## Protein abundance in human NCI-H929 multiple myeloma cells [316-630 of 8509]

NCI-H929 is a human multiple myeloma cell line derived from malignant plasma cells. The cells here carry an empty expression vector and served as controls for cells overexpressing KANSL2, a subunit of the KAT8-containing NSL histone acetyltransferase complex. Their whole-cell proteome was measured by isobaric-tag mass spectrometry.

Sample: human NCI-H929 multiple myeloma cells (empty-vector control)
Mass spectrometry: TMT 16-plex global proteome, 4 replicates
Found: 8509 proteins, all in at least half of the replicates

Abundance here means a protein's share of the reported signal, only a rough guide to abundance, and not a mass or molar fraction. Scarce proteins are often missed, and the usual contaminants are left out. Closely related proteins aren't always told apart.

| rank | symbol | protein name | abundance (%) |
| --- | --- | --- | --- |
| 316 | RPS4X | Small ribosomal subunit protein eS4, X isoform | 0.05 |
| 317 | DDX46 | Probable ATP-dependent RNA helicase DDX46 | 0.049 |
| 318 | PBRM1 | Protein polybromo-1 | 0.049 |
| 319 | MYO6 | Unconventional myosin-VI | 0.049 |
| 320 | HK2 | Hexokinase-2 | 0.049 |
| 321 | CAST | Calpastatin | 0.049 |
| 322 | ANXA5 | Annexin A5 | 0.049 |
| 323 | SCFD1 | Sec1 family domain-containing protein 1 | 0.049 |
| 324 | PRKD2 | Serine/threonine-protein kinase D2 | 0.049 |
| 325 | ROCK1 | Rho-associated protein kinase 1 | 0.048 |
| 326 | ACADVL | Very long-chain specific acyl-CoA dehydrogenase, mitochondrial | 0.048 |
| 327 | CARS1 | Cysteine--tRNA ligase, cytoplasmic | 0.048 |
| 328 | GTF2I | General transcription factor II-I | 0.048 |
| 329 | PSMC3 | 26S proteasome regulatory subunit 6A | 0.048 |
| 330 | NDUFS1 | NADH-ubiquinone oxidoreductase 75 kDa subunit, mitochondrial | 0.048 |
| 331 | FBL | rRNA 2'-O-methyltransferase fibrillarin | 0.048 |
| 332 | PRRC2A | Protein PRRC2A | 0.048 |
| 333 | XPO5 | Exportin-5 | 0.048 |
| 334 | NOLC1 | Nucleolar and coiled-body phosphoprotein 1 | 0.048 |
| 335 | ACAA2 | 3-ketoacyl-CoA thiolase, mitochondrial | 0.048 |
| 336 | DOCK8 | Dedicator of cytokinesis protein 8 | 0.048 |
| 337 | ANXA6 | Annexin A6 | 0.048 |
| 338 | PSMC1 | 26S proteasome regulatory subunit 4 | 0.048 |
| 339 | CCT2 | T-complex protein 1 subunit beta | 0.048 |
| 340 | HTATSF1 | 17S U2 SnRNP complex component HTATSF1 | 0.048 |
| 341 | PSMC5 | 26S proteasome regulatory subunit 8 | 0.048 |
| 342 | PAPOLA | Poly(A) polymerase alpha | 0.048 |
| 343 | PITRM1 | Presequence protease, mitochondrial | 0.048 |
| 344 | KIF13B | Kinesin-like protein KIF13B | 0.048 |
| 345 | IPO5 | Importin-5 | 0.047 |
| 346 | VAV1 | Proto-oncogene vav | 0.047 |
| 347 | FABP5 | Fatty acid-binding protein 5 | 0.047 |
| 348 | ALDH5A1 | Succinate-semialdehyde dehydrogenase, mitochondrial | 0.047 |
| 349 | MTREX | Exosome RNA helicase MTR4 | 0.047 |
| 350 | RPN2 | Dolichyl-diphosphooligosaccharide--protein glycosyltransferase subunit 2 | 0.047 |
| 351 | SMC2 | Structural maintenance of chromosomes protein 2 | 0.047 |
| 352 | BOD1L1 | Biorientation of chromosomes in cell division protein 1-like 1 | 0.047 |
| 353 | KRI1 | Protein KRI1 homolog | 0.047 |
| 354 | NUDC | Nuclear migration protein nudC | 0.047 |
| 355 | VCL | Vinculin | 0.047 |
| 356 | ERC1 | ELKS/Rab6-interacting/CAST family member 1 | 0.047 |
| 357 | RUVBL1 | RuvB-like 1 | 0.047 |
| 358 | RPL7 | Large ribosomal subunit protein uL30 | 0.046 |
| 359 | AHCTF1 | Protein ELYS | 0.046 |
| 360 | ACACA | Acetyl-CoA carboxylase 1 | 0.046 |
| 361 | ATP6V1C1 | V-type proton ATPase subunit C 1 | 0.046 |
| 362 | RPL5 | Large ribosomal subunit protein uL18 | 0.046 |
| 363 | RPRD2 | Regulation of nuclear pre-mRNA domain-containing protein 2 | 0.046 |
| 364 | DHX15 | ATP-dependent RNA helicase DHX15 | 0.046 |
| 365 | CCT4 | T-complex protein 1 subunit delta | 0.046 |
| 366 | RO60 | RNA-binding protein RO60 | 0.046 |
| 367 | FH | Fumarate hydratase, mitochondrial | 0.046 |
| 368 | POLR3A | DNA-directed RNA polymerase III subunit RPC1 | 0.046 |
| 369 | HNRNPUL1 | Heterogeneous nuclear ribonucleoprotein U-like protein 1 | 0.046 |
| 370 | RBBP6 | E3 ubiquitin-protein ligase RBBP6 | 0.046 |
| 371 | TNKS1BP1 | 182 kDa tankyrase-1-binding protein | 0.046 |
| 372 | EIF4A3 | Eukaryotic initiation factor 4A-III | 0.046 |
| 373 | SMARCC2 | SWI/SNF complex subunit SMARCC2 | 0.046 |
| 374 | CDC5L | Cell division cycle 5-like protein | 0.046 |
| 375 | CLIC4 | Chloride intracellular channel protein 4 | 0.046 |
| 376 | PFKM | ATP-dependent 6-phosphofructokinase, muscle type | 0.046 |
| 377 | PHIP | PH-interacting protein | 0.046 |
| 378 | HSD17B10 | 3-hydroxyacyl-CoA dehydrogenase type-2 | 0.046 |
| 379 | COPZ1 | Coatomer subunit zeta-1 | 0.046 |
| 380 | CALM3/CALM2/CALM1 | Calmodulin-3 | 0.046 |
| 381 | ATP13A1 | Endoplasmic reticulum transmembrane helix translocase | 0.045 |
| 382 | DNM2 | Dynamin-2 | 0.045 |
| 383 | UBA2 | SUMO-activating enzyme subunit 2 | 0.045 |
| 384 | HNRNPA1/HNRNPA1L3 | Heterogeneous nuclear ribonucleoprotein A1 | 0.045 |
| 385 | GLS | Glutaminase kidney isoform, mitochondrial | 0.045 |
| 386 | DNMT1 | DNA (cytosine-5)-methyltransferase 1 | 0.045 |
| 387 | WDR43 | WD repeat-containing protein 43 | 0.045 |
| 388 | GDI1 | Rab GDP dissociation inhibitor alpha | 0.045 |
| 389 | MRE11 | Double-strand break repair protein MRE11 | 0.045 |
| 390 | SLC25A6 | ADP/ATP translocase 3 | 0.045 |
| 391 | NUP210 | Nuclear pore membrane glycoprotein 210 | 0.045 |
| 392 | TMX3 | Protein disulfide-isomerase TMX3 | 0.045 |
| 393 | MYCBP2 | E3 ubiquitin-protein ligase MYCBP2 | 0.045 |
| 394 | PSAP | Prosaposin | 0.045 |
| 395 | PUF60 | Poly(U)-binding-splicing factor PUF60 | 0.045 |
| 396 | ASNS | Asparagine synthetase [glutamine-hydrolyzing] | 0.045 |
| 397 | CAP1 | Adenylyl cyclase-associated protein 1 | 0.044 |
| 398 | AK2 | Adenylate kinase 2, mitochondrial | 0.044 |
| 399 | FKBP5 | Peptidyl-prolyl cis-trans isomerase FKBP5 | 0.044 |
| 400 | PABPC4 | Polyadenylate-binding protein 4 | 0.044 |
| 401 | PLXNB2 | Plexin-B2 | 0.044 |
| 402 | PDCD6IP | Programmed cell death 6-interacting protein | 0.044 |
| 403 | MACROH2A1 | Core histone macro-H2A.1 | 0.044 |
| 404 | ATRX | Transcriptional regulator ATRX | 0.044 |
| 405 | ADSS2 | Adenylosuccinate synthetase isozyme 2 | 0.044 |
| 406 | CEP170 | Centrosomal protein of 170 kDa | 0.044 |
| 407 | COPG1 | Coatomer subunit gamma-1 | 0.044 |
| 408 | NNT | NAD(P) transhydrogenase, mitochondrial | 0.044 |
| 409 | PFN1 | Profilin-1 | 0.044 |
| 410 | ZW10 | Centromere/kinetochore protein zw10 homolog | 0.044 |
| 411 | ACTR3 | Actin-related protein 3 | 0.044 |
| 412 | PGM3 | Phosphoacetylglucosamine mutase | 0.044 |
| 413 | STK10 | Serine/threonine-protein kinase 10 | 0.044 |
| 414 | PRDX1 | Peroxiredoxin-1 | 0.043 |
| 415 | ACSL4 | Long-chain-fatty-acid--CoA ligase 4 | 0.043 |
| 416 | AKAP9 | A-kinase anchor protein 9 | 0.043 |
| 417 | PSMC2 | 26S proteasome regulatory subunit 7 | 0.043 |
| 418 | YTHDC2 | 3'-5' RNA helicase YTHDC2 | 0.043 |
| 419 | PTBP1 | Polypyrimidine tract-binding protein 1 | 0.043 |
| 420 | MX2 | Interferon-induced GTP-binding protein Mx2 | 0.043 |
| 421 | NIFK | MKI67 FHA domain-interacting nucleolar phosphoprotein | 0.043 |
| 422 | DDX39A | ATP-dependent RNA helicase DDX39A | 0.043 |
| 423 | HSPA1B/HSPA1A | Heat shock 70 kDa protein 1B | 0.043 |
| 424 | LDHB | L-lactate dehydrogenase B chain | 0.043 |
| 425 | RIF1 | Telomere-associated protein RIF1 | 0.043 |
| 426 | SUPT5H | Transcription elongation factor SPT5 | 0.043 |
| 427 | RPL18 | Large ribosomal subunit protein eL18 | 0.043 |
| 428 | UCHL1 | Ubiquitin carboxyl-terminal hydrolase isozyme L1 | 0.043 |
| 429 | DOCK2 | Dedicator of cytokinesis protein 2 | 0.043 |
| 430 | SMARCA5 | SWI/SNF-related matrix-associated actin-dependent regulator of chromatin subfamily A member 5 | 0.043 |
| 431 | PCBP1 | Poly(rC)-binding protein 1 | 0.043 |
| 432 | NME2 | Nucleoside diphosphate kinase B | 0.043 |
| 433 | SYMPK | Symplekin | 0.043 |
| 434 | TP53BP1 | TP53-binding protein 1 | 0.043 |
| 435 | SRP72 | Signal recognition particle subunit SRP72 | 0.043 |
| 436 | TRIP11 | Thyroid receptor-interacting protein 11 | 0.043 |
| 437 | PTMA | Prothymosin alpha | 0.043 |
| 438 | ADNP | Activity-dependent neuroprotector homeobox protein | 0.043 |
| 439 | GOT1 | Aspartate aminotransferase, cytoplasmic | 0.042 |
| 440 | GCC2 | GRIP and coiled-coil domain-containing protein 2 | 0.042 |
| 441 | SEC63 | Translocation protein SEC63 homolog | 0.042 |
| 442 | ARID1A | AT-rich interactive domain-containing protein 1A | 0.042 |
| 443 | CCT7 | T-complex protein 1 subunit eta | 0.042 |
| 444 | EIF2S3/EIF2S3B | Eukaryotic translation initiation factor 2 subunit 3 | 0.042 |
| 445 | BIRC6 | Dual E2 ubiquitin-conjugating enzyme/E3 ubiquitin-protein ligase BIRC6 | 0.042 |
| 446 | EHBP1L1 | EH domain-binding protein 1-like protein 1 | 0.042 |
| 447 | RPL9 | Large ribosomal subunit protein uL6 | 0.042 |
| 448 | DIAPH1 | Protein diaphanous homolog 1 | 0.042 |
| 449 | MYO18A | Unconventional myosin-XVIIIa | 0.042 |
| 450 | NOP58 | Nucleolar protein 58 | 0.042 |
| 451 | TOMM70 | Mitochondrial import receptor subunit TOM70 | 0.042 |
| 452 | PDIA6 | Protein disulfide-isomerase A6 | 0.042 |
| 453 | PHGDH | D-3-phosphoglycerate dehydrogenase | 0.042 |
| 454 | PBXIP1 | Pre-B-cell leukemia transcription factor-interacting protein 1 | 0.042 |
| 455 | PDK1 | [Pyruvate dehydrogenase (acetyl-transferring)] kinase isozyme 1, mitochondrial | 0.042 |
| 456 | XPO1 | Exportin-1 | 0.041 |
| 457 | YWHAQ | 14-3-3 protein theta | 0.041 |
| 458 | RUVBL2 | RuvB-like 2 | 0.041 |
| 459 | NUP98 | Nuclear pore complex protein Nup98-Nup96 | 0.041 |
| 460 | GFM1 | Elongation factor G, mitochondrial | 0.041 |
| 461 | OGA | Protein O-GlcNAcase | 0.041 |
| 462 | VWA8 | von Willebrand factor A domain-containing protein 8 | 0.041 |
| 463 | RPL3 | Large ribosomal subunit protein uL3 | 0.041 |
| 464 | THOC2 | THO complex subunit 2 | 0.041 |
| 465 | GOLGA4 | Golgin subfamily A member 4 | 0.041 |
| 466 | ACIN1 | Apoptotic chromatin condensation inducer 1 | 0.041 |
| 467 | ARHGAP45 | Rho GTPase-activating protein 45 | 0.041 |
| 468 | TNPO2 | Transportin-2 | 0.041 |
| 469 | CSE1L | Exportin-2 | 0.041 |
| 470 | UTP14A | U3 small nucleolar RNA-associated protein 14 homolog A | 0.041 |
| 471 | ATM | Serine-protein kinase ATM | 0.041 |
| 472 | TOP2A | DNA topoisomerase 2-alpha | 0.041 |
| 473 | PNPT1 | Polyribonucleotide nucleotidyltransferase 1, mitochondrial | 0.04 |
| 474 | NAA15 | N-alpha-acetyltransferase 15, NatA auxiliary subunit | 0.04 |
| 475 | BPTF | Nucleosome-remodeling factor subunit BPTF | 0.04 |
| 476 | PCNT | Pericentrin | 0.04 |
| 477 | HELZ2 | 3'-5' exoribonuclease HELZ2 | 0.04 |
| 478 | GRK6 | G protein-coupled receptor kinase 6 | 0.04 |
| 479 | OS9 | Protein OS-9 | 0.04 |
| 480 | TFRC | Transferrin receptor protein 1 | 0.04 |
| 481 | WDR1 | WD repeat-containing protein 1 | 0.04 |
| 482 | PC | Pyruvate carboxylase, mitochondrial | 0.04 |
| 483 | ARHGEF1 | Rho guanine nucleotide exchange factor 1 | 0.04 |
| 484 | UROD | Uroporphyrinogen decarboxylase | 0.04 |
| 485 | ASCC3 | Activating signal cointegrator 1 complex subunit 3 | 0.04 |
| 486 | GLUD1/GLUD2 | Glutamate dehydrogenase 1, mitochondrial | 0.04 |
| 487 | FAM98B | Protein FAM98B | 0.04 |
| 488 | GANAB | Neutral alpha-glucosidase AB | 0.04 |
| 489 | USO1 | General vesicular transport factor p115 | 0.04 |
| 490 | PPA2 | Inorganic pyrophosphatase 2, mitochondrial | 0.04 |
| 491 | PACSIN1 | Protein kinase C and casein kinase substrate in neurons protein 1 | 0.04 |
| 492 | EIF2AK2 | Interferon-induced, double-stranded RNA-activated protein kinase | 0.04 |
| 493 | OGDH | 2-oxoglutarate dehydrogenase complex component E1 | 0.04 |
| 494 | SAMD9 | Sterile alpha motif domain-containing protein 9 | 0.04 |
| 495 | NSF | Vesicle-fusing ATPase | 0.04 |
| 496 | MBD2 | Methyl-CpG-binding domain protein 2 | 0.04 |
| 497 | DNAJC2 | DnaJ homolog subfamily C member 2 | 0.04 |
| 498 | DHX30 | ATP-dependent RNA helicase DHX30 | 0.04 |
| 499 | SCP2 | Sterol carrier protein 2 | 0.039 |
| 500 | PPA1 | Inorganic pyrophosphatase | 0.039 |
| 501 | RRS1 | Ribosome biogenesis regulatory protein homolog | 0.039 |
| 502 | IMPDH2 | Inosine-5'-monophosphate dehydrogenase 2 | 0.039 |
| 503 | SUCLG2 | Succinate--CoA ligase [GDP-forming] subunit beta, mitochondrial | 0.039 |
| 504 | NCAM1 | Neural cell adhesion molecule 1 | 0.039 |
| 505 | UPF1 | Regulator of nonsense transcripts 1 | 0.039 |
| 506 | VAPA | Vesicle-associated membrane protein-associated protein A | 0.039 |
| 507 | PABPC1 | Polyadenylate-binding protein 1 | 0.039 |
| 508 | GLCCI1 | Glucocorticoid-induced transcript 1 protein | 0.039 |
| 509 | RPL23 | Large ribosomal subunit protein uL14 | 0.039 |
| 510 | UGDH | UDP-glucose 6-dehydrogenase | 0.039 |
| 511 | NUP205 | Nuclear pore complex protein Nup205 | 0.039 |
| 512 | MCM6 | DNA replication licensing factor MCM6 | 0.039 |
| 513 | RHOA | Transforming protein RhoA | 0.039 |
| 514 | NBEA | Neurobeachin | 0.039 |
| 515 | SPEN | Msx2-interacting protein | 0.039 |
| 516 | PTK2B | Protein-tyrosine kinase 2-beta | 0.039 |
| 517 | ACSL3 | Fatty acid CoA ligase Acsl3 | 0.038 |
| 518 | STK4 | Serine/threonine-protein kinase 4 | 0.038 |
| 519 | STAG2 | Cohesin subunit SA-2 | 0.038 |
| 520 | RPS27A | Ubiquitin-ribosomal protein eS31 fusion protein | 0.038 |
| 521 | SEC16A | Protein transport protein Sec16A | 0.038 |
| 522 | DNAJC1 | DnaJ homolog subfamily C member 1 | 0.038 |
| 523 | NSUN2 | RNA cytosine C(5)-methyltransferase NSUN2 | 0.038 |
| 524 | G3BP1 | Ras GTPase-activating protein-binding protein 1 | 0.038 |
| 525 | MCM7 | DNA replication licensing factor MCM7 | 0.038 |
| 526 | CEBPZ | CCAAT/enhancer-binding protein zeta | 0.038 |
| 527 | MEF2D | Myocyte-specific enhancer factor 2D | 0.038 |
| 528 | ARHGAP4 | Rho GTPase-activating protein 4 | 0.038 |
| 529 | POLR1A | DNA-directed RNA polymerase I subunit RPA1 | 0.038 |
| 530 | BCLAF1 | Bcl-2-associated transcription factor 1 | 0.038 |
| 531 | SHMT2 | Serine hydroxymethyltransferase, mitochondrial | 0.038 |
| 532 | RPS2 | Small ribosomal subunit protein uS5 | 0.038 |
| 533 | CENPF | Centromere protein F | 0.038 |
| 534 | MYO9B | Unconventional myosin-IXb | 0.037 |
| 535 | MAN2A1 | Alpha-mannosidase 2 | 0.037 |
| 536 | MTA2 | Metastasis-associated protein MTA2 | 0.037 |
| 537 | NBAS | NBAS subunit of NRZ tethering complex | 0.037 |
| 538 | EIF4G3 | Eukaryotic translation initiation factor 4 gamma 3 | 0.037 |
| 539 | WASHC5 | WASH complex subunit 5 | 0.037 |
| 540 | EIF4A2 | Eukaryotic initiation factor 4A-II | 0.037 |
| 541 | EZR | Ezrin | 0.037 |
| 542 | PFDN6 | Prefoldin subunit 6 | 0.037 |
| 543 | GNL3 | Guanine nucleotide-binding protein-like 3 | 0.037 |
| 544 | RPL8 | Large ribosomal subunit protein uL2 | 0.037 |
| 545 | TKFC | Triokinase/FMN cyclase | 0.037 |
| 546 | ATAD3A | ATPase family AAA domain-containing protein 3A | 0.037 |
| 547 | TNRC6B | Trinucleotide repeat-containing gene 6B protein | 0.037 |
| 548 | WASHC2A | WASH complex subunit 2A | 0.037 |
| 549 | PSME1 | Proteasome activator complex subunit 1 | 0.037 |
| 550 | ACADM | Medium-chain specific acyl-CoA dehydrogenase, mitochondrial | 0.037 |
| 551 | RPL10A | Large ribosomal subunit protein uL1 | 0.037 |
| 552 | HK1 | Hexokinase-1 | 0.037 |
| 553 | TXNL1 | Thioredoxin-like protein 1 | 0.037 |
| 554 | CCAR1 | Cell division cycle and apoptosis regulator protein 1 | 0.037 |
| 555 | RPL14 | Large ribosomal subunit protein eL14 | 0.037 |
| 556 | YBX1 | Y-box-binding protein 1 | 0.037 |
| 557 | BMS1 | Ribosome biogenesis protein BMS1 homolog | 0.037 |
| 558 | SF3B3 | Splicing factor 3B subunit 3 | 0.036 |
| 559 | NCKAP1 | Nck-associated protein 1 | 0.036 |
| 560 | DDX6 | Probable ATP-dependent RNA helicase DDX6 | 0.036 |
| 561 | TUT7 | Terminal uridylyltransferase 7 | 0.036 |
| 562 | CLASP2 | CLIP-associating protein 2 | 0.036 |
| 563 | GIGYF2 | GRB10-interacting GYF protein 2 | 0.036 |
| 564 | NIPBL | Nipped-B-like protein | 0.036 |
| 565 | CUL1 | Cullin-1 | 0.036 |
| 566 | TCERG1 | Transcription elongation regulator 1 | 0.036 |
| 567 | CAPN2 | Calpain-2 catalytic subunit | 0.036 |
| 568 | PHF3 | PHD finger protein 3 | 0.036 |
| 569 | CORO7 | Coronin-7 | 0.036 |
| 570 | EEF1D | Elongation factor 1-delta | 0.036 |
| 571 | SMG1 | Serine/threonine-protein kinase SMG1 | 0.036 |
| 572 | PAF1 | RNA polymerase II-associated factor 1 homolog | 0.036 |
| 573 | PRMT1 | Protein arginine N-methyltransferase 1 | 0.036 |
| 574 | LRRC59 | Leucine-rich repeat-containing protein 59 | 0.036 |
| 575 | FUBP1 | Far upstream element-binding protein 1 | 0.036 |
| 576 | CCT6A | T-complex protein 1 subunit zeta | 0.036 |
| 577 | HERC2 | E3 ubiquitin-protein ligase HERC2 | 0.036 |
| 578 | RANGAP1 | Ran GTPase-activating protein 1 | 0.036 |
| 579 | RPS3 | Small ribosomal subunit protein uS3 | 0.036 |
| 580 | MTOR | Serine/threonine-protein kinase mTOR | 0.036 |
| 581 | WAPL | Wings apart-like protein homolog | 0.036 |
| 582 | NT5C3A | Cytosolic 5'-nucleotidase 3A | 0.036 |
| 583 | ROCK2 | Rho-associated protein kinase 2 | 0.036 |
| 584 | USP9X | Ubiquitin carboxyl-terminal hydrolase 9X | 0.036 |
| 585 | ECHS1 | Enoyl-CoA hydratase, mitochondrial | 0.036 |
| 586 | PDS5B | Sister chromatid cohesion protein PDS5 homolog B | 0.036 |
| 587 | DNM1L | Dynamin-1-like protein | 0.036 |
| 588 | ZBTB38 | Zinc finger and BTB domain-containing protein 38 | 0.036 |
| 589 | ABCF1 | ATP-binding cassette sub-family F member 1 | 0.036 |
| 590 | SRPRA | Signal recognition particle receptor subunit alpha | 0.036 |
| 591 | UBA3 | NEDD8-activating enzyme E1 catalytic subunit | 0.036 |
| 592 | SLC25A3 | Solute carrier family 25 member 3 | 0.035 |
| 593 | IDE | Insulin-degrading enzyme | 0.035 |
| 594 | DLAT | Dihydrolipoyllysine-residue acetyltransferase component of pyruvate dehydrogenase complex, mitochondrial | 0.035 |
| 595 | SVIL | Supervillin | 0.035 |
| 596 | TES | Testin | 0.035 |
| 597 | MGA | MAX gene-associated protein | 0.035 |
| 598 | NASP | Nuclear autoantigenic sperm protein | 0.035 |
| 599 | SKIC3 | Superkiller complex protein 3 | 0.035 |
| 600 | SHC1 | SHC-transforming protein 1 | 0.035 |
| 601 | KIF11 | Kinesin-like protein KIF11 | 0.035 |
| 602 | PCMT1 | Protein-L-isoaspartate(D-aspartate) O-methyltransferase | 0.035 |
| 603 | TPX2 | Targeting protein for Xklp2 | 0.035 |
| 604 | SOD2 | Superoxide dismutase [Mn], mitochondrial | 0.035 |
| 605 | HIBCH | 3-hydroxyisobutyryl-CoA hydrolase, mitochondrial | 0.035 |
| 606 | SURF4 | Surfeit locus protein 4 | 0.035 |
| 607 | QARS1 | Glutamine--tRNA ligase | 0.035 |
| 608 | SEC31A | Protein transport protein Sec31A | 0.035 |
| 609 | FKBP1A | Peptidyl-prolyl cis-trans isomerase FKBP1A | 0.035 |
| 610 | CLPX | ATP-dependent clpX-like chaperone, mitochondrial | 0.035 |
| 611 | PPP2R1A | Serine/threonine-protein phosphatase 2A 65 kDa regulatory subunit A alpha isoform | 0.035 |
| 612 | RPL10/RPL10L | Large ribosomal subunit protein uL16 | 0.035 |
| 613 | UBA6 | Ubiquitin-like modifier-activating enzyme 6 | 0.035 |
| 614 | EIF3G | Eukaryotic translation initiation factor 3 subunit G | 0.035 |
| 615 | ANKRD17 | Ankyrin repeat domain-containing protein 17 | 0.035 |
| 616 | SLTM | SAFB-like transcription modulator | 0.034 |
| 617 | ETF1 | Eukaryotic peptide chain release factor subunit 1 | 0.034 |
| 618 | NIBAN1 | Protein Niban 1 | 0.034 |
| 619 | TPM3 | Tropomyosin alpha-3 chain | 0.034 |
| 620 | LARP4B | La-related protein 4B | 0.034 |
| 621 | CNDP2 | Cytosolic non-specific dipeptidase | 0.034 |
| 622 | ARCN1 | Coatomer subunit delta | 0.034 |
| 623 | NAT10 | RNA cytidine acetyltransferase | 0.034 |
| 624 | CD2AP | CD2-associated protein | 0.034 |
| 625 | EIF3C/EIF3CL | Eukaryotic translation initiation factor 3 subunit C | 0.034 |
| 626 | EEF1B2 | Elongation factor 1-beta | 0.034 |
| 627 | SEC24C | Protein transport protein Sec24C | 0.034 |
| 628 | NFKB2 | Nuclear factor NF-kappa-B p100 subunit | 0.034 |
| 629 | AP2M1 | AP-2 complex subunit mu | 0.034 |
| 630 | DHX38 | Pre-mRNA-splicing factor ATP-dependent RNA helicase PRP16 | 0.034 |